## FERM, ARHGEF and pleckstrin domain-containing protein 1 (FARP1), Homo sapiens (entries 1 to 251 of 753)

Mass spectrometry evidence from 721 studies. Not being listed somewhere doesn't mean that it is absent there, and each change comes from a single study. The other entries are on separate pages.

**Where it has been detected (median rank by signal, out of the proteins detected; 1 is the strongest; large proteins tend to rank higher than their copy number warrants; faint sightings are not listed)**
- honeycomb cyst airway	rank 230 of 3500 (1 study)
- HFFF2 cells	rank 390 of 6700 (1 study)
- iPSC-derived retinal pigment epithelium	rank 510 of 7600 (1 study)
- kidney tubulointerstitium	rank 500 of 6800 (1 study)
- fibroblasts (Homo sapiens with Human betaherpesvirus 5)	rank 520 of 6900 (1 study)
- MRC-5 cells	rank 490 of 5900 (1 study)
- proximal tubular epithelial cells	rank 540 of 6400 (1 study)
- mesangial cells	rank 620 of 6800 (1 study)
- D283 Med cells	rank 770 of 9600 (1 study)
- kidney tubular epithelial cells	rank 760 of 9200 (1 study)
- cancer-associated fibroblasts	rank 690 of 6700 (2 studies, 590 to 790)
- iris	rank 450 of 2800 (1 study)
- MRC-5 cells (Homo sapiens with Simian adenovirus Y25 with Severe acute respiratory syndrome coronavirus 2)	rank 680 of 5900 (1 study)
- kidney tubules	rank 620 of 5000 (1 study)
- epithelium overlying fibroblastic foci	rank 460 of 2500 (1 study)
- CA1 region of hippocampus	rank 740 of 5300 (1 study)
- lentoid bodies	rank 960 of 8700 (1 study)
- iPSC-derived astrocytes (Homo sapiens with JC polyomavirus)	rank 900 of 7600 (1 study)
- brainstem	rank 660 of 4000 (1 study)
- GSC456 glioblastoma stem cells	rank 890 of 7000 (1 study)
- LM2 cells	rank 910 of 7100 (1 study)
- iPSC-derived cardioids	rank 730 of 4600 (1 study)
- hippocampal graft (Homo sapiens with Mus musculus)	rank 940 of 7600 (1 study)
- blood plasma	rank 340 of 930 (2 studies, 270 to 400)
- midbrain organoids	rank 730 of 4400 (2 studies, 510 to 950)
- Tig120 fibroblasts	rank 660 of 3500 (1 study)
- astrocytes	rank 860 of 5600 (1 study)
- perirhinal cortex	rank 810 of 4900 (1 study)
- olfactory bulb	rank 640 of 3000 (2 studies, 460 to 830)
- small airway	rank 600 of 2600 (1 study)
- premotor cortex	rank 720 of 3700 (1 study)
- HepAD38 cells	rank 820 of 4400 (1 study)
- TIG-3 cells	rank 1000 of 6700 (1 study)
- astrocytes (Homo sapiens with Human immunodeficiency virus 1 with Severe acute respiratory syndrome coronavirus 2)	rank 940 of 5600 (1 study)
- adrenal medulla	rank 620 of 2400 (1 study)
- entorhinal cortex	rank 890 of 4800 (1 study)
- osteoblasts	rank 1100 of 7100 (1 study)
- kidney cortex	rank 870 of 4600 (2 studies, 370 to 1400)
- prefrontal cortex	rank 1200 of 8500 (1 study)
- fibroblasts (Homo sapiens with Murine respirovirus)	rank 1100 of 7300 (1 study)
- cardiac organoids	rank 980 of 5200 (2 studies, 380 to 1600)
- astrocytes (Homo sapiens with Severe acute respiratory syndrome coronavirus 2)	rank 1000 of 5600 (1 study)
- kidney	rank 830 of 3600 (6 studies, 490 to 1200)
- lung airway cells	rank 550 of 1500 (1 study)
- BJ fibroblasts	rank 710 of 2500 (1 study)
- iPSC-derived neural cells	rank 1400 of 8300 (1 study)
- hESC-derived organoids	rank 1300 of 7200 (1 study)
- thyroid gland	rank 960 of 4000 (3 studies, 760 to 1400)
- iPSC-derived midbrain progenitor cells	rank 1200 of 6700 (1 study)
- right atrial appendage	rank 970 of 3900 (1 study)
- HFFF-TERT fibroblasts	rank 1300 of 6900 (2 studies)
- renal proximal tubular epithelial cells (Homo sapiens with BK polyomavirus)	rank 1400 of 7500 (1 study)
- adrenal gland	rank 1300 of 6900 (2 studies, 850 to 1800)
- HepG2 cells	rank 1300 of 6200 (19 studies, middle half 1100 to 1500)
- liver spheroids	rank 1200 of 5900 (1 study)
- renal proximal tubular epithelial cells	rank 1400 of 7500 (1 study)
- articular chondrocytes	rank 1400 of 7200 (1 study)
- kidney organoids	rank 1000 of 3800 (2 studies, 670 to 1400)
- iPSC-derived neurons	rank 1400 of 6900 (5 studies, 380 to 1700)
- pancreatic tumor	rank 1500 of 8200 (2 studies, 1200 to 1900)
- iPSC-derived cardiomyocytes	rank 1300 of 6000 (7 studies, 1000 to 2100)
- nasal epithelium ALI culture	rank 1100 of 4300 (1 study)
- synovial membrane	rank 1400 of 7000 (1 study)
- HFFF-TERT fibroblasts (Homo sapiens with Vaccinia virus)	rank 1400 of 6900 (2 studies, 1400 to 1500)
- Hep3B2.1-7 cells	rank 1400 of 6600 (1 study)
- ARPE-19 cells	rank 1600 of 8300 (1 study)
- tumor	rank 1400 of 6200 (1 study)
- HFFF-TERT fibroblasts (Homo sapiens with human cytomegalovirus)	rank 1300 of 5800 (1 study)
- nasal epithelium ALI culture (Homo sapiens with Severe acute respiratory syndrome coronavirus 2)	rank 1200 of 4300 (1 study)
- white matter	rank 990 of 3100 (4 studies, 620 to 1400)
- HFF-1 cells	rank 1200 of 4700 (4 studies, 750 to 1800)
- synovial fibroblasts	rank 1400 of 6000 (1 study)
- nasal mucosa	rank 1100 of 4000 (1 study)
- pancreatic cancer cells	rank 1300 of 5100 (2 studies)
- glomerulus	rank 780 of 1800 (4 studies, 520 to 1100)
- skin tumor	rank 1500 of 6500 (1 study)
- bone marrow mesenchymal stromal cells	rank 1300 of 4800 (2 studies, 1100 to 1500)
- retinal pigment epithelium	rank 1600 of 7100 (1 study)
- cortical organoids	rank 1300 of 4900 (4 studies, 570 to 1700)
- NB1 cells	rank 1700 of 8300 (2 studies, 730 to 2700)
- prostate cancer organoids	rank 1600 of 7100 (1 study)
- hippocampus	rank 1200 of 4200 (3 studies, 810 to 1400)
- glioblastoma tumor	rank 1100 of 3100 (1 study)
- dermal fibroblasts	rank 1400 of 5300 (10 studies, middle half 1100 to 2000)
- HFFF-TERT fibroblasts (Homo sapiens with Human betaherpesvirus 5)	rank 1600 of 7000 (2 studies, 520 to 2700)
- fibroblasts	rank 1500 of 5700 (6 studies, 380 to 2700)
- glioblastoma cells	rank 1600 of 6800 (4 studies, 1200 to 2100)
- C3A cells	rank 1200 of 3400 (1 study)
- telencephalic organoids	rank 1500 of 5900 (1 study)
- HFF-1 cells (Homo sapiens with Human betaherpesvirus 5)	rank 1400 of 5100 (1 study)
- dental pulp stem cells	rank 1300 of 4400 (1 study)
- pancreatic stroma	rank 910 of 2000 (1 study)
- cartilage chondrocytes	rank 1100 of 3100 (1 study)
- mammary xenograft tumor (Homo sapiens with Mus musculus)	rank 1900 of 8100 (1 study)
- HFF cells infected with parasites (Toxoplasma gondii with Homo sapiens)	rank 1300 of 4000 (1 study)
- low-grade serous ovarian carcinoma cell lines	rank 1500 of 5500 (1 study)
- appendix	rank 940 of 2000 (1 study)
- temporal cortex	rank 1500 of 4800 (2 studies, 1200 to 1800)
- fibroblastic foci	rank 950 of 2000 (2 studies, 840 to 1100)
- K029A cells	rank 1700 of 6600 (1 study)
- ovarian clear cell carcinoma cells	rank 1700 of 6100 (1 study)
- glomeruli	rank 860 of 1600 (3 studies, 170 to 1100)
- Flp-In T-REx 293 cells	rank 2000 of 8300 (1 study)
- ovarian tumor	rank 1900 of 7300 (3 studies, 1400 to 3000)
- menstrual blood-derived mesenchymal stem cells	rank 780 of 1300 (1 study)
- UPMM2 cells	rank 1200 of 3000 (1 study)
- cerebral organoids	rank 1700 of 6100 (7 studies, 1400 to 2900)
- iPSC-derived midbrain dopaminergic neurons	rank 1800 of 6800 (2 studies, 1200 to 2400)
- pancreatic neuroendocrine neoplasm	rank 1900 of 7000 (1 study)
- endometrial stromal cells	rank 800 of 1300 (1 study)
- OVSAHO cells	rank 1600 of 5000 (1 study)
- dentate gyrus	rank 1600 of 4900 (1 study)
- iPSC-derived cortical neurons	rank 1700 of 5500 (2 studies, 380 to 3000)
- liver	rank 1600 of 4700 (18 studies, middle half 1300 to 2000)
- iPSC-derived cardiac cells	rank 1900 of 6800 (1 study)
- temporal lobe	rank 1400 of 3800 (1 study)
- BT-549 cells	rank 2000 of 7200 (2 studies, 1200 to 2800)
- bone marrow mesenchymal stem cells	rank 1700 of 5500 (2 studies, 1300 to 2100)
- KM12L4a cells	rank 1700 of 5600 (1 study)
- skin fibroblasts	rank 1500 of 4100 (9 studies, middle half 1100 to 1600)
- induced neurons	rank 1800 of 5900 (5 studies, 960 to 2000)
- podocytes	rank 1200 of 2700 (2 studies, 1000 to 1400)
- temporal artery	rank 1500 of 4200 (1 study)
- high-grade glioma	rank 1400 of 3500 (2 studies, 1200 to 1600)
- amygdala	rank 980 of 1700 (1 study)
- TT cells	rank 2100 of 8100 (1 study)
- iPSC-derived astrocytes	rank 2000 of 6800 (4 studies, 1200 to 2700)
- UPMM3 cells	rank 1400 of 3200 (1 study)
- brain	rank 1600 of 4500 (4 studies, 700 to 1800)
- occipital artery	rank 1600 of 4200 (1 study)
- 1BR3-hTERT cells	rank 2100 of 7400 (1 study)
- metastatic pancreatic ductal adenocarcinoma tumor	rank 2000 of 7000 (1 study)
- SW1710 cells	rank 1200 of 2500 (1 study)
- A-498 cells	rank 2100 of 7400 (1 study)
- exocrine pancreas parenchyma	rank 1200 of 2500 (1 study)
- medulloblastoma	rank 2200 of 7700 (2 studies, 1800 to 2600)
- Huh7 cells (Homo sapiens with Severe acute respiratory syndrome coronavirus 2)	rank 2200 of 7600 (1 study)
- air-liquid interface bronchial epithelial cultures (Homo sapiens with Rhinovirus C)	rank 1100 of 1900 (1 study)
- Huh7 cells (Homo sapiens with MERS coronavirus)	rank 2100 of 6900 (1 study)
- stem cell-derived cardiomyocyte aggregates	rank 1600 of 4000 (1 study)
- valve interstitial cells	rank 2200 of 7600 (1 study)
- pancreas	rank 1700 of 4500 (5 studies, 1600 to 2300)
- VCaP cells	rank 2000 of 6300 (2 studies, 2000 to 2100)
- tonsil	rank 1800 of 5000 (1 study)
- olfactory mucosa	rank 1500 of 3300 (1 study)
- mesenchymal stem cells	rank 1800 of 4800 (4 studies, 1500 to 4300)
- craniopharyngioma	rank 1600 of 3600 (1 study)
- differentiated neural progenitor cells	rank 2000 of 5900 (1 study)
- lung	rank 1500 of 3400 (7 studies, 800 to 2700)
- Caco-2 cells (Homo sapiens with Severe acute respiratory syndrome coronavirus 2)	rank 1900 of 5200 (3 studies, 1700 to 2700)
- liver metastasis	rank 2200 of 7000 (1 study)
- placental villi (Homo sapiens with Zika virus)	rank 1500 of 3200 (1 study)
- embryonic stem cells	rank 2400 of 8000 (4 studies, 1700 to 3000)
- hepatic progenitor cells	rank 1500 of 3400 (1 study)
- cerebellum	rank 1600 of 3500 (4 studies, 1300 to 2300)
- cancer cell lines	rank 2200 of 6600 (1 study)
- SH-SY5Y cells	rank 2300 of 7500 (12 studies, middle half 1800 to 3000)
- foreskin fibroblasts	rank 1500 of 3000 (3 studies, 1300 to 1800)
- intrahepatic cholangiocarcinoma cell lines	rank 1400 of 2700 (1 study)
- 293T cells (Homo sapiens with Severe acute respiratory syndrome coronavirus 2)	rank 2400 of 7600 (1 study)
- osteosarcoma cells	rank 2300 of 7100 (1 study)
- 293T cells	rank 2400 of 7600 (1 study)
- A673 cells	rank 2100 of 5900 (2 studies, 2000 to 2100)
- placental villi	rank 1500 of 3200 (1 study)
- induced hepatocytes	rank 2100 of 5900 (1 study)
- NCI-H1650 cells	rank 1600 of 3300 (1 study)
- RCC4 cells	rank 2200 of 6300 (1 study)
- exocrine pancreas	rank 2100 of 5800 (2 studies, 1800 to 2300)
- MEL202 R625G-DEG cells	rank 2400 of 7900 (1 study)
- WI-38 cells	rank 1400 of 2500 (1 study)
- endometrium	rank 1700 of 4000 (1 study)
- NCI-H660 cells	rank 2700 of 9500 (1 study)
- ACHN cells	rank 1600 of 3400 (1 study)
- ovarian carcinoma	rank 1800 of 4400 (1 study)
- patient-derived tumoroids	rank 2300 of 6600 (1 study)
- IGROV1 cells	rank 2000 of 5200 (1 study)
- coronary artery smooth muscle cells	rank 1700 of 3600 (2 studies, 1600 to 1700)
- meninges	rank 1600 of 3100 (1 study)
- colon submucosa/wall	rank 1500 of 3000 (1 study)
- MDA-MB-231-LM2 cells	rank 2100 of 5600 (1 study)
- breast tumor	rank 1900 of 4600 (5 studies, 1500 to 2100)
- bone marrow mesenchymal progenitor cells	rank 1700 of 3500 (1 study)
- medulloblastoma tumor	rank 2600 of 8300 (1 study)
- hepatocytes	rank 1700 of 3500 (7 studies, 1500 to 2500)
- differentiated neurons	rank 1600 of 3200 (1 study)
- thyroid	rank 1300 of 1900 (1 study)
- cerebral cortex	rank 2100 of 5500 (5 studies, 950 to 3700)
- Huh7 cells (Homo sapiens with SARS coronavirus)	rank 2300 of 6500 (1 study)
- pancreatic duct-like organoids	rank 2000 of 5000 (2 studies, 1500 to 2500)
- substantia nigra	rank 2000 of 5000 (2 studies, 1500 to 2500)
- mitral valve	rank 1600 of 3000 (1 study)
- embryoid bodies	rank 2500 of 7200 (1 study)
- MCF7 and T47D cells	rank 2500 of 7400 (1 study)
- ReN-derived astrocytes	rank 1400 of 2300 (1 study)
- BE(2)-C cells	rank 2200 of 5400 (2 studies, 2100 to 2200)
- DKFZ-BT66 cells	rank 2200 of 5700 (1 study)
- HFF-1 cells (Homo sapiens with Monkeypox virus)	rank 1600 of 3000 (1 study)
- hepatic stellate cells	rank 2400 of 6400 (1 study)
- 92-1 cells	rank 1600 of 2900 (1 study)
- breast	rank 2400 of 6600 (2 studies, 2100 to 2800)
- heart	rank 1800 of 3600 (2 studies, 820 to 2800)
- 3D bone model	rank 1700 of 3300 (1 study)
- testis	rank 2300 of 5700 (1 study)
- pluripotent stem cell-derived neurons	rank 1900 of 4100 (1 study)
- Caco-2 cells	rank 2300 of 5700 (4 studies, 1700 to 3400)
- SK-BR-3 cells	rank 2200 of 5600 (1 study)
- CHME3 cells	rank 1900 of 3800 (1 study)
- iPSC-derived neuronal cells	rank 2600 of 7600 (1 study)
- iPSC-derived endothelial cells	rank 2500 of 6700 (1 study)
- adipose-derived stem cells	rank 1700 of 3100 (1 study)
- urinary bladder	rank 2100 of 4600 (1 study)
- SGBS preadipocytes	rank 1600 of 2600 (1 study)
- OPM-2 cells	rank 2800 of 8100 (1 study)
- parietal cortex	rank 1900 of 3700 (1 study)
- pancreatic tumor stroma	rank 1300 of 1900 (1 study)
- left atrium	rank 2200 of 5300 (1 study)
- diffuse intrinsic pontine glioma cells	rank 1800 of 3300 (1 study)
- BJ-5ta cells	rank 2500 of 6400 (1 study)
- LGG275 astrocytoma cells	rank 2300 of 5300 (1 study)
- medulla oblongata	rank 1700 of 2900 (1 study)
- iPSC-derived myoblasts	rank 2400 of 5700 (1 study)
- granulosa cells	rank 2200 of 5200 (2 studies, 2100 to 2300)
- prostate	rank 1600 of 2500 (3 studies, 1600 to 2500)
- Huh7 cells	rank 2700 of 7400 (9 studies, middle half 2200 to 2900)
- hepatocyte spheroids	rank 1800 of 3100 (2 studies, 1700 to 1800)
- choroid plexus organoids	rank 2500 of 6300 (1 study)
- brain organoids (Homo sapiens with Oropouche virus)	rank 2300 of 5200 (1 study)
- stem cell-derived islets	rank 2200 of 4700 (1 study)
- meibomian gland carcinoma cells	rank 2000 of 3800 (1 study)
- monocyte-derived macrophages	rank 2300 of 5100 (2 studies)
- cultured adipocytes	rank 2500 of 6000 (1 study)
- neural progenitor cells	rank 2600 of 6500 (4 studies, 1200 to 4300)
- SK-OV-3 cells	rank 2200 of 4800 (3 studies, 2000 to 2700)
- SK-MEL-28 cells	rank 3400 of 11000 (1 study)
- colorectal tumor	rank 2300 of 5100 (4 studies, 1300 to 3400)
- middle temporal gyrus	rank 1900 of 3200 (1 study)
- skeletal muscle	rank 2300 of 5100 (1 study)
- 1321N1 cells	rank 3400 of 11000 (1 study)
- carotid atherosclerotic plaque	rank 2200 of 4400 (1 study)
- KGN cells	rank 2200 of 4600 (2 studies, 1800 to 2700)
- subcutaneous adipose tissue	rank 2100 of 3900 (1 study)
- colorectal cancer organoids	rank 2600 of 6200 (3 studies, 2000 to 2700)
- neural stem cell spheroids	rank 1700 of 2600 (1 study)
- HT-29 cells	rank 3200 of 9100 (3 studies, 2400 to 3400)
- glioma stem cells	rank 3100 of 8500 (2 studies, 2100 to 4100)
- Calu-3 cells	rank 2900 of 7400 (1 study)
- frontal lobe	rank 1800 of 3000 (1 study)
- prostate tumor orthograft (Homo sapiens with Mus musculus)	rank 1800 of 3100 (1 study)
- LM3 cells	rank 2400 of 5300 (1 study)
- Ewing sarcoma xenograft tumors (Homo sapiens with Mus musculus)	rank 2500 of 5600 (1 study)
- CHLA-266 cells	rank 1800 of 2700 (1 study)